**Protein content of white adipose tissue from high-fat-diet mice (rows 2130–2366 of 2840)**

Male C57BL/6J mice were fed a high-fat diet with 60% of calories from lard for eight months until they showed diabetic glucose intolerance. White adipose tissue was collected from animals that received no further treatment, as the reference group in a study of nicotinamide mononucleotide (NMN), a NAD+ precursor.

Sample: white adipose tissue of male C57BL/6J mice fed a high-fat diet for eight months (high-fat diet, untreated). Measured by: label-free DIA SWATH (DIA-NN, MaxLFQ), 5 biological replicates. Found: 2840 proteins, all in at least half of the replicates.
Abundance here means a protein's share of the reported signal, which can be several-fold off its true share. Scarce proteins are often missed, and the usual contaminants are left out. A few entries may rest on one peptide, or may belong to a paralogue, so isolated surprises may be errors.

| Rank | Gene name | Protein name | Abundance (ppm) |
| --- | --- | --- | --- |
| 2130 | Fermt3 | Fermitin family homolog 3 | 39 |
| 2131 | Wipf1 | WAS/WASL-interacting protein family member 1 | 39 |
| 2132 | Pklr | Pyruvate kinase PKLR | 39 |
| 2133 | Tsnax | Translin-associated protein X | 39 |
| 2134 | Mfap4 | Microfibril-associated glycoprotein 4 | 39 |
| 2135 | Cdc73 | Parafibromin | 39 |
| 2136 | Rtn3 | Reticulon-3 | 39 |
| 2137 | Hpgd | 15-hydroxyprostaglandin dehydrogenase [NAD(+)] | 39 |
| 2138 | Scly | Selenocysteine lyase | 39 |
| 2139 | Rpl13a | Large ribosomal subunit protein uL13 | 39 |
| 2140 | Rbm17 | Splicing factor 45 | 39 |
| 2141 | Igf2r | Cation-independent mannose-6-phosphate receptor | 39 |
| 2142 | Creld2 | Protein disulfide isomerase Creld2 | 39 |
| 2143 | Mpp7 | MAGUK p55 subfamily member 7 | 39 |
| 2144 | Pfkm | ATP-dependent 6-phosphofructokinase, muscle type | 39 |
| 2145 | Rnase4 | Ribonuclease 4 | 38 |
| 2146 | Npepl1 | Probable aminopeptidase NPEPL1 | 38 |
| 2147 | Pycr2 | Pyrroline-5-carboxylate reductase 2 | 38 |
| 2148 | Psip1 | PC4 and SFRS1-interacting protein | 38 |
| 2149 | Manf | Mesencephalic astrocyte-derived neurotrophic factor | 38 |
| 2150 | Spon1 | Spondin-1 | 38 |
| 2151 | Fcgrt | IgG receptor FcRn large subunit p51 | 38 |
| 2152 | Ndufa9 | NADH dehydrogenase [ubiquinone] 1 alpha subcomplex subunit 9, mitochondrial | 38 |
| 2153 | Clec10a | C-type lectin domain family 10 member A | 38 |
| 2154 | Timm8b | Mitochondrial import inner membrane translocase subunit Tim8 B | 38 |
| 2155 | Ankrd44 | Serine/threonine-protein phosphatase 6 regulatory ankyrin repeat subunit B | 38 |
| 2156 | Gbp2 | Guanylate-binding protein 2 | 38 |
| 2157 | Plcb3 | 1-phosphatidylinositol 4,5-bisphosphate phosphodiesterase beta-3 | 38 |
| 2158 | Rpl36 | Large ribosomal subunit protein eL36 | 38 |
| 2159 | Tsn | Translin | 38 |
| 2160 | Colgalt1 | Procollagen galactosyltransferase 1 | 38 |
| 2161 | Csnk2a1 | Casein kinase II subunit alpha | 38 |
| 2162 | Prkra | Interferon-inducible double-stranded RNA-dependent protein kinase activator A | 38 |
| 2163 | Zc3hav1 | Zinc finger CCCH-type antiviral protein 1 | 38 |
| 2164 | Tns2 | Tensin-2 | 38 |
| 2165 | Ngp | Neutrophilic granule protein | 37 |
| 2166 | Hpcal1 | Hippocalcin-like protein 1 | 37 |
| 2167 | Igbp1 | Immunoglobulin-binding protein 1 | 37 |
| 2168 | Gla | Alpha-galactosidase A | 37 |
| 2169 | Hsd17b11 | Estradiol 17-beta-dehydrogenase 11 | 37 |
| 2170 | Mrpl46 | Large ribosomal subunit protein mL46 | 37 |
| 2171 | Rab5b | Ras-related protein Rab-5B | 37 |
| 2172 | Flot2 | Flotillin-2 | 37 |
| 2173 | Txnrd2 | Thioredoxin reductase 2, mitochondrial | 37 |
| 2174 | Nfkb2 | Nuclear factor NF-kappa-B p100 subunit | 37 |
| 2175 | Rab6a | Ras-related protein Rab-6A | 37 |
| 2176 | Was | Actin nucleation-promoting factor WAS | 37 |
| 2177 | Rilp | Rab-interacting lysosomal protein | 37 |
| 2178 | Pmvk | Phosphomevalonate kinase | 37 |
| 2179 | Col5a2 | Collagen alpha-2(V) chain | 37 |
| 2180 | Pnkp | Bifunctional polynucleotide phosphatase/kinase | 37 |
| 2181 | Pxn | Paxillin | 37 |
| 2182 | Ptpn12 | Tyrosine-protein phosphatase non-receptor type 12 | 37 |
| 2183 | Dnm1 | Dynamin-1 | 37 |
| 2184 | Pspc1 | Paraspeckle component 1 | 37 |
| 2185 | Setd7 | Histone-lysine N-methyltransferase SETD7 | 37 |
| 2186 | Ndufb8 | NADH dehydrogenase [ubiquinone] 1 beta subcomplex subunit 8, mitochondrial | 36 |
| 2187 | Mrps23 | Small ribosomal subunit protein mS23 | 36 |
| 2188 | Eipr1 | EARP and GARP complex-interacting protein 1 | 36 |
| 2189 | Apool | MICOS complex subunit Mic27 | 36 |
| 2190 | Nkiras2 | NF-kappa-B inhibitor-interacting Ras-like protein 2 | 36 |
| 2191 | Hgfac | Hepatocyte growth factor activator serine protease | 36 |
| 2192 | Cpox | Oxygen-dependent coproporphyrinogen-III oxidase, mitochondrial | 36 |
| 2193 | Optn | Optineurin | 36 |
| 2194 | Sort1 | Sortilin | 36 |
| 2195 | Abcf3 | ATP-binding cassette sub-family F member 3 | 36 |
| 2196 | Fkbp7 | Peptidyl-prolyl cis-trans isomerase FKBP7 | 36 |
| 2197 | Pkn1 | Serine/threonine-protein kinase N1 | 36 |
| 2198 | Alkbh3 | Alpha-ketoglutarate-dependent dioxygenase alkB homolog 3 | 36 |
| 2199 | Hmgn3 | High mobility group nucleosome-binding domain-containing protein 3 | 36 |
| 2200 | Epb41l1 | Band 4.1-like protein 1 | 36 |
| 2201 | Mfap2 | Microfibrillar-associated protein 2 | 36 |
| 2202 | Ctnna1 | Catenin alpha-1 | 36 |
| 2203 | Picalm | Phosphatidylinositol-binding clathrin assembly protein | 36 |
| 2204 | Myo5a | Unconventional myosin-Va | 36 |
| 2205 | Cdk5 | Cyclin-dependent kinase 5 | 36 |
| 2206 | Tomm5 | Mitochondrial import receptor subunit TOM5 homolog | 36 |
| 2207 | Jpt1 | Jupiter microtubule associated homolog 1 | 36 |
| 2208 | Emd | Emerin | 36 |
| 2209 | Enpp5 | Ectonucleotide pyrophosphatase/phosphodiesterase family member 5 | 36 |
| 2210 | Cd5l | CD5 antigen-like | 36 |
| 2211 | Larp1 | La-related protein 1 | 36 |
| 2212 | Dmtn | Dematin | 36 |
| 2213 | Mettl26 | Methyltransferase-like 26 | 35 |
| 2214 | Eif3d | Eukaryotic translation initiation factor 3 subunit D | 35 |
| 2215 | Rnps1 | RNA-binding protein with serine-rich domain 1 | 35 |
| 2216 | Rpl21 | Large ribosomal subunit protein eL21 | 35 |
| 2217 | Gstk1 | Glutathione S-transferase kappa 1 | 35 |
| 2218 | Snapin | SNARE-associated protein Snapin | 35 |
| 2219 | Lrrc57 | Leucine-rich repeat-containing protein 57 | 35 |
| 2220 | Luc7l2 | Putative RNA-binding protein Luc7-like 2 | 35 |
| 2221 | Rala | Ras-related protein Ral-A | 35 |
| 2222 | Abhd12 | Lysophosphatidylserine lipase ABHD12 | 35 |
| 2223 | Aldh1a2 | Retinal dehydrogenase 2 | 35 |
| 2224 | Abat | 4-aminobutyrate aminotransferase, mitochondrial | 35 |
| 2225 | Fmo5 | Flavin-containing monooxygenase 5 | 35 |
| 2226 | Map7d1 | MAP7 domain-containing protein 1 | 35 |
| 2227 | Ppm1f | Protein phosphatase 1F | 35 |
| 2228 | Stat1 | Signal transducer and activator of transcription 1 | 35 |
| 2229 | Erap1 | Endoplasmic reticulum aminopeptidase 1 | 35 |
| 2230 | Macf1 |  | 35 |
| 2231 | Abcd3 | ATP-binding cassette sub-family D member 3 | 35 |
| 2232 | Cnrip1 | CB1 cannabinoid receptor-interacting protein 1 | 35 |
| 2233 | Znrf2 | E3 ubiquitin-protein ligase ZNRF2 | 35 |
| 2234 | Crp | C-reactive protein | 35 |
| 2235 | Aox3 | Aldehyde oxidase 3 | 34 |
| 2236 | Niban1 | Protein Niban 1 | 34 |
| 2237 | Dtx3l | E3 ubiquitin-protein ligase DTX3L | 34 |
| 2238 | Tradd | Tumor necrosis factor receptor type 1-associated DEATH domain protein | 34 |
| 2239 | Gps1 | COP9 signalosome complex subunit 1 | 34 |
| 2240 | Entpd1 | Ectonucleoside triphosphate diphosphohydrolase 1 | 34 |
| 2241 | Itgam | Integrin alpha-M | 34 |
| 2242 | Mta2 | Metastasis-associated protein MTA2 | 34 |
| 2243 | Pfkl | ATP-dependent 6-phosphofructokinase, liver type | 34 |
| 2244 | Ppp3r1 | Calcineurin subunit B type 1 | 34 |
| 2245 | Spag9 | C-Jun-amino-terminal kinase-interacting protein 4 | 34 |
| 2246 | Fabp2 | Fatty acid-binding protein, intestinal | 34 |
| 2247 | Myef2 | Myelin expression factor 2 | 34 |
| 2248 | Rnf181 | E3 ubiquitin-protein ligase RNF181 | 34 |
| 2249 | FAM120A | Constitutive coactivator of PPAR-gamma-like protein 1 | 34 |
| 2250 | Mrpl50 | Large ribosomal subunit protein mL50 | 34 |
| 2251 | Nolc1 | Nucleolar and coiled-body phosphoprotein 1 | 34 |
| 2252 | Mrps22 | Small ribosomal subunit protein mS22 | 34 |
| 2253 | Nes | Nestin | 34 |
| 2254 | Obp1b | Odorant-binding protein 1b | 34 |
| 2255 | Map1lc3b | Microtubule-associated protein 1 light chain 3 beta | 34 |
| 2256 | Cd14 | Monocyte differentiation antigen CD14 | 34 |
| 2257 | Pcyt1a | Choline-phosphate cytidylyltransferase A | 34 |
| 2258 | Nup54 | Nuclear pore complex protein Nup54 | 34 |
| 2259 | Fau | Ubiquitin-like FUBI-ribosomal protein eS30 fusion protein | 34 |
| 2260 | Osbpl9 | Oxysterol-binding protein-related protein 9 | 34 |
| 2261 | Scrn1 | Secernin-1 | 34 |
| 2262 | Wdr37 | WD repeat-containing protein 37 | 34 |
| 2263 | Psmd1 | 26S proteasome non-ATPase regulatory subunit 1 | 34 |
| 2264 | Asns | Asparagine synthetase [glutamine-hydrolyzing] | 34 |
| 2265 | Kcnb2 | Potassium voltage-gated channel subfamily B member 2 | 34 |
| 2266 | Ppil1 | Peptidyl-prolyl cis-trans isomerase-like 1 | 34 |
| 2267 | Rap1a | Ras-related protein Rap-1A | 34 |
| 2268 | Sf3b3 | Splicing factor 3B subunit 3 | 34 |
| 2269 | Ccdc91 | Coiled-coil domain-containing protein 91 | 34 |
| 2270 | Mrrf | Ribosome-recycling factor, mitochondrial | 34 |
| 2271 | Rpl19 | Large ribosomal subunit protein eL19 | 34 |
| 2272 | Ablim3 | Actin-binding LIM protein 3 | 33 |
| 2273 | Glg1 | Golgi apparatus protein 1 | 33 |
| 2274 | Wbp2 | WW domain-binding protein 2 | 33 |
| 2275 | Thrap3 | Thyroid hormone receptor-associated protein 3 | 33 |
| 2276 | Smap2 | Stromal membrane-associated protein 2 | 33 |
| 2277 | Pdxdc1 | Pyridoxal-dependent decarboxylase domain-containing protein 1 | 33 |
| 2278 | Lsm2 | U6 snRNA-associated Sm-like protein LSm2 | 33 |
| 2279 | Cidec | Lipid transferase CIDEC | 33 |
| 2280 | Dclk1 | Serine/threonine-protein kinase DCLK1 | 33 |
| 2281 | Rac2 | Ras-related C3 botulinum toxin substrate 2 | 33 |
| 2282 | Taok3 | Serine/threonine-protein kinase TAO3 | 33 |
| 2283 | Ces3a | Carboxylesterase 3A | 33 |
| 2284 | Sf3a3 | Splicing factor 3A subunit 3 | 33 |
| 2285 | Rgs10 | Regulator of G-protein signaling 10 | 33 |
| 2286 | Apoo | MICOS complex subunit Mic26 | 33 |
| 2287 | Ppp1r12c | Protein phosphatase 1 regulatory subunit 12C | 33 |
| 2288 | Saa4 | Serum amyloid A-4 protein | 33 |
| 2289 | Shmt1 | Serine hydroxymethyltransferase, cytosolic | 33 |
| 2290 | Tmem33 | Transmembrane protein 33 | 33 |
| 2291 | Bcl2l13 | Bcl-2-like protein 13 | 33 |
| 2292 | Tor1aip1 | Torsin-1A-interacting protein 1 | 33 |
| 2293 | Rangap1 | Ran GTPase-activating protein 1 | 33 |
| 2294 | Hmox1 | Heme oxygenase 1 | 33 |
| 2295 | Asrgl1 | Isoaspartyl peptidase/L-asparaginase | 33 |
| 2296 | Fmo2 | Dimethylaniline monooxygenase [N-oxide-forming] 2 | 33 |
| 2297 | Usp15 | Ubiquitin carboxyl-terminal hydrolase 15 | 33 |
| 2298 | Mrps28 | Small ribosomal subunit protein bS1m | 33 |
| 2299 | Itga1 | Integrin alpha-1 | 32 |
| 2300 | Commd8 | COMM domain-containing protein 8 | 32 |
| 2301 | Tssc4 | U5 small nuclear ribonucleoprotein TSSC4 | 32 |
| 2302 | Prkaca | cAMP-dependent protein kinase catalytic subunit alpha | 32 |
| 2303 | Ctrb1 | Chymotrypsinogen B | 32 |
| 2304 | Me2 | NAD-dependent malic enzyme, mitochondrial | 32 |
| 2305 | Ik | Protein Red | 32 |
| 2306 | Arfgap3 | ADP-ribosylation factor GTPase-activating protein 3 | 32 |
| 2307 | Cnpy3 | Protein canopy homolog 3 | 32 |
| 2308 | Coa7 | Cytochrome c oxidase assembly factor 7 | 32 |
| 2309 | Il16 | Pro-interleukin-16 | 32 |
| 2310 | Rap1b | Ras-related protein Rap-1b | 32 |
| 2311 | Iqgap2 | Ras GTPase-activating-like protein IQGAP2 | 32 |
| 2312 | Ncf1 | Neutrophil cytosol factor 1 | 32 |
| 2313 | Gpsm3 | G-protein-signaling modulator 3 | 32 |
| 2314 | Pam16 | Mitochondrial import inner membrane translocase subunit TIM16 | 32 |
| 2315 | Vwf | von Willebrand factor | 32 |
| 2316 | Rasip1 | Ras-interacting protein 1 | 32 |
| 2317 | Rpl32 | Large ribosomal subunit protein eL32 | 32 |
| 2318 | Rbbp7 | Histone-binding protein RBBP7 | 32 |
| 2319 | Srp54 | Signal recognition particle subunit SRP54 | 32 |
| 2320 | Naaa | N-acylethanolamine-hydrolyzing acid amidase | 32 |
| 2321 | Tprg1l | Tumor protein p63-regulated gene 1-like protein | 32 |
| 2322 | Gga1 | ADP-ribosylation factor-binding protein GGA1 | 32 |
| 2323 | Git1 | ARF GTPase-activating protein GIT1 | 32 |
| 2324 | Zc3h15 | Zinc finger CCCH domain-containing protein 15 | 32 |
| 2325 | Ano10 | Anoctamin-10 | 32 |
| 2326 | Mrps21 | Small ribosomal subunit protein bS21m | 32 |
| 2327 | Chd4 | Chromodomain-helicase-DNA-binding protein 4 | 32 |
| 2328 | C1qbp | Complement component 1 Q subcomponent-binding protein, mitochondrial | 32 |
| 2329 | Scd1 | Acyl-CoA desaturase 1 | 31 |
| 2330 | Tbce | Tubulin-specific chaperone E | 31 |
| 2331 | Sparcl1 | SPARC-like protein 1 | 31 |
| 2332 | Tor1aip2 |  | 31 |
| 2333 | Plek | Pleckstrin | 31 |
| 2334 | Idi1 | Isopentenyl-diphosphate Delta-isomerase 1 | 31 |
| 2335 | Pi4k2a | Phosphatidylinositol 4-kinase type 2-alpha | 31 |
| 2336 | Dnajb1 | DnaJ homolog subfamily B member 1 | 31 |
| 2337 | Psmd3 | 26S proteasome non-ATPase regulatory subunit 3 | 31 |
| 2338 | Raver1 | Ribonucleoprotein PTB-binding 1 | 31 |
| 2339 | Myh10 | Myosin-10 | 31 |
| 2340 | Cdc5l | Cell division cycle 5-like protein | 31 |
| 2341 | Tpp2 | Tripeptidyl-peptidase 2 | 31 |
| 2342 | Acss3 | Acyl-CoA synthetase short-chain family member 3, mitochondrial | 31 |
| 2343 | Isyna1 | Inositol-3-phosphate synthase 1 | 31 |
| 2344 | Son | Protein SON | 31 |
| 2345 | Ttll12 | Tubulin--tyrosine ligase-like protein 12 | 31 |
| 2346 | Pecam1 | Platelet endothelial cell adhesion molecule | 31 |
| 2347 | Irf2bpl | Probable E3 ubiquitin-protein ligase IRF2BPL | 31 |
| 2348 | Rundc3a | RUN domain-containing protein 3A | 31 |
| 2349 | Sdcbp | Syntenin-1 | 31 |
| 2350 | Timm8a1 | Mitochondrial import inner membrane translocase subunit Tim8 A | 31 |
| 2351 | Dnajc9 | DnaJ homolog subfamily C member 9 | 31 |
| 2352 | Taok1 | Serine/threonine-protein kinase TAO1 | 31 |
| 2353 | Nnmt | Nicotinamide N-methyltransferase | 31 |
| 2354 | Apoc4 | Apolipoprotein C-IV | 31 |
| 2355 | Cyrib | CYFIP-related Rac1 interactor B | 31 |
| 2356 | Map3k20 | Mitogen-activated protein kinase kinase kinase 20 | 30 |
| 2357 | Mvk | Mevalonate kinase | 30 |
| 2358 | Pafah1b3 | Platelet-activating factor acetylhydrolase IB subunit alpha1 | 30 |
| 2359 | Anks1a | Ankyrin repeat and SAM domain-containing protein 1A | 30 |
| 2360 | Casp6 | Caspase-6 | 30 |
| 2361 | Alcam | CD166 antigen | 30 |
| 2362 | Kdsr | 3-ketodihydrosphingosine reductase | 30 |
| 2363 | Atp2b4 | Plasma membrane calcium-transporting ATPase 4 | 30 |
| 2364 | Atp6v1c1 | V-type proton ATPase subunit C 1 | 30 |
| 2365 | Scarb2 | Lysosome membrane protein 2 | 30 |
| 2366 | Smpd2 | Sphingomyelin phosphodiesterase 2 | 30 |